**Rattus norvegicus Similar to hypothetical protein (RGD1308601) [D4A3X1]**

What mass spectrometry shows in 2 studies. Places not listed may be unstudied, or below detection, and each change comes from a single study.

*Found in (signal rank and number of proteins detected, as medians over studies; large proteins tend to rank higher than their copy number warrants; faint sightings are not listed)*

primitive heart tube	no. 3600 of 7100 (1 study)
heart primordium	no. 4200 of 7200 (1 study)

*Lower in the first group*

Tbx18 transduction vs GFP transduction [neonatal rat ventricular myocytes in culture]: 1.6× (n=5)